**Cadherin-related family member 5 (Cdhr5), Mus musculus**

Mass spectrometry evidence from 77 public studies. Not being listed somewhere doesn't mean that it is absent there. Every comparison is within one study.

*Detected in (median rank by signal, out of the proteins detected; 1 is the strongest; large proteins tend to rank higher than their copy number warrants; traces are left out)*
  cecal contents (microbial community with Mus musculus): no. 110 of 1800 (1 study)
  feces (microbial community with Mus musculus): no. 110 of 680 (3 studies, 96 to 280)
  feces (Mus musculus with microbial community): no. 73 of 170 (1 study)
  feces: no. 170 of 560 (2 studies, 21 to 320)
  small intestine epithelium: no. 480 of 4200 (2 studies, 410 to 540)
  kidney tubules: no. 600 of 6100 (2 studies, 500 to 700)
  urine: no. 220 of 530 (4 studies, 120 to 530)
  colon epithelium (Mus musculus with Citrobacter rodentium): no. 840 of 6300 (1 study)
  intestinal smooth muscle: no. 440 of 960 (1 study)
  colon epithelial cells: no. 1100 of 5800 (4 studies, 850 to 2000)
  jejunum: no. 1000 of 4500 (4 studies, 390 to 2200)
  intestine: no. 1200 of 6000 (4 studies, 420 to 2100)
  intestinal villus: no. 540 of 1000 (1 study)
  ileum: no. 1700 of 6100 (1 study)
  kidney: no. 1500 of 4600 (23 studies, middle half 1200 to 1800)
  intestinal epithelial cells: no. 1900 of 7300 (1 study)
  cecum: no. 1500 of 4200 (1 study)
  proximal colon: no. 2500 of 5900 (1 study)
  distal colon: no. 2600 of 6000 (1 study)
  intestinal crypts: no. 2200 of 3800 (2 studies, 2000 to 2400)
  colon: no. 2800 of 6100 (6 studies, 1300 to 3900)
  intestinal organoids: no. 2400 of 4400 (2 studies, 1200 to 3600)
  glomerulus: no. 2500 of 4200 (3 studies, 1900 to 2900)
  small intestine: no. 3000 of 6000 (2 studies, 2600 to 3500)
  large intestine: no. 3500 of 7300 (1 study)
  liver: no. 4200 of 7900 (5 studies, 2600 to 6100)
  brain: no. 6300 of 11000 (1 study)

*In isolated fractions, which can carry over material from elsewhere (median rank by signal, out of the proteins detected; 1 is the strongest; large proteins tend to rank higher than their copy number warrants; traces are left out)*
  feces, extracellular proteins (Mus musculus with microbial community): no. 19 of 370 (1 study)
  intestine, integral membranes: no. 240 of 1900 (1 study)
  kidney, integral membranes: no. 340 of 1700 (1 study)
  kidney, extracted fraction: no. 550 of 2300 (1 study)

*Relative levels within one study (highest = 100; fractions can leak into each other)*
  kidney 100, liver 19, brain 14
  kidney 100
  kidney 100, liver 37, brain 15
  kidney 100, small intestine 42, large intestine 30, liver 17

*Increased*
  cecum of adult female C57BL/6J mice; germ-free vs conventional microbiota: 2.5-fold (n=7)
  faeces of mice; high-fat diet vs control diet: 2.8-fold (n=9)
  mini-gut organoids grown from mouse Lgr5+ intestinal stem cells in Matrigel; differentiated enterocyte-like state (Wnt inhibition with IWP-2) vs crypt-like state (Wnt stimulation with CHIR99021): 6.3-fold (n=3)
  mini-gut organoids grown in Matrigel from mouse Lgr5+ intestinal stem cells; differentiated (Wnt inhibition, IWP-2) vs crypt-like (Wnt stimulation, CHIR99021): 6.4-fold (n=3)
  small intestinal organoids from VillinCreER T2 Cdk8 flox/flox Cdk19 knockout mice; 4-OHT-induced Cdk8 deletion (Cdk8/19 knockout) vs ethanol vehicle: 1.6-fold (n=3)
  kidney of C57BL/6J mice; 4 weeks vs 1 week of age: 3.5-fold (n=10)
  cytoplasmic fraction of livers from 3-month-old C57BL/6 mice; hepatocyte-specific Atg7 knockout vs control: 19-fold

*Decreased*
  splenic follicular B cells from mice, sorted and activated in culture with anti-IgM and IL-4 for 24 h; Myc knockout vs control: quantified only in Control (n=3)
  EpCAM+ colonic epithelial cells sorted from distal colon of C57BL/6 mice; wild-type C. rodentium-attached cells (6 dpi) vs uninfected: 1.5-fold (n=3)
  EpCAM+ colonic epithelial cells sorted from distal colon of C57BL/6 mice; CRM12 C. rodentium-attached cells (6 dpi) vs uninfected: 1.5-fold (n=3)
  faeces of mice; 2'-fucosyllactose supplementation vs none, both on a high-fat diet: 5.1-fold (n=9)
  mouse MIN6 pancreatic beta-cells; Tmed6 knockdown vs control: 2-fold (n=4)
  primary hepatocytes isolated from liver of adult male C57BL/6NTac mice and 2D-cultured vs liver of adult male C57BL/6NTac mice; 24 h 2D culture of primary hepatocytes vs whole liver: 3.8-fold (n=8)

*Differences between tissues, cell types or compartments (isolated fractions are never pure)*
  Mus musculus; villi vs crypts, both pair-fed: 5.9-fold higher (n=7)
  Mus musculus; kidney vs brain: 7.1-fold higher (n=2)
  Mus musculus; kidney vs brain: 6.4-fold higher (n=2)
  Mus musculus nuclear extract; kidney vs liver, ZT7: quantified only in Kidney ZT7 (n=3)
  Mus musculus; Lgr5-high cells vs Lgr5-low cells: 2-fold lower (n=12)
  Mus musculus; liver vs brain: 2.4-fold higher (n=2)
  Mus musculus; lung vs kidney: quantified only in kidney (n=3)
  Mus musculus; epithelial cell-enriched fraction vs whole jejunum tissue: 2.8-fold higher (n=9)

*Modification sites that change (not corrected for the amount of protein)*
  S753 phosphorylation (Q8VHF2): mouse Ba/F3 pro-B cells expressing JAK2; JAK2 V617F vs wild-type JAK2, both untreated: 1.8-fold lower (n=4)
  S753 phosphorylation (Q8VHF2): liver of mice; long-acting glucagon analogue vs vehicle, wild type on high-fat diet: 1.9-fold higher (n=4)